**Pyruvate dehydrogenase E1 component subunit beta (CHLRE_16g677026v5) in Chlamydomonas reinhardtii**

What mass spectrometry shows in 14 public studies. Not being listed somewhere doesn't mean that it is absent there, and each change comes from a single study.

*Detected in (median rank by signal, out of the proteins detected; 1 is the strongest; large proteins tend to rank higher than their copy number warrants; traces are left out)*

cultured cells; no. 540 of 2600 (12 studies, middle half 480 to 610)

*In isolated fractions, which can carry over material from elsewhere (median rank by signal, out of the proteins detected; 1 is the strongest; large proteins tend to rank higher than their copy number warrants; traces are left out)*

cultured cells, membranes; no. 490 of 1800 (1 study)
cultured cells, thylakoids; no. 630 of 2200 (1 study)